## Gallus gallus TOM1 (Target of Myb1 membrane trafficking protein)

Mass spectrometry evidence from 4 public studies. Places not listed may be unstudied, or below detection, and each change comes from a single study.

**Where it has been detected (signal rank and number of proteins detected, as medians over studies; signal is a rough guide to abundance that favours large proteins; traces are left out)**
- upper beak epithelium  #290 of 1500 (1 study)
- egg tooth  #440 of 1400 (1 study)
- bursa of Fabricius (Gallus gallus with Reticuloendotheliosis virus)  #3000 of 5600 (1 study)
- liver  #3600 of 5300 (1 study)

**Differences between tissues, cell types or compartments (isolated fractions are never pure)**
- migrasomes (collagen) vs cell body — Gallus gallus embryo cells — 1.5x lower (n=3)
- migrasomes (trypsin) vs cell body — Gallus gallus embryo cells — 1.6x lower (n=2)